== RHTO_00242, Ribosomal protein L9 family protein, Rhodotorula toruloides [M7XPI9] ==

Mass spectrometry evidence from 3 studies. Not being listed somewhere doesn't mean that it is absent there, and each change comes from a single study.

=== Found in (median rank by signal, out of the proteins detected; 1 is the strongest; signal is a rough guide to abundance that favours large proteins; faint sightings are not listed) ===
- cultured cells | rank 510 of 2800 (3 studies, 490 to 1300)

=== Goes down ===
- 120 h stationary phase vs 48 h exponential phase — Rhodotorula toruloides cells grown on xylose in batch bioreactors — 2-fold (n=3)
- 168 h late stationary phase vs 48 h exponential phase — Rhodotorula toruloides cells grown on xylose in batch bioreactors — 1.8-fold (n=3)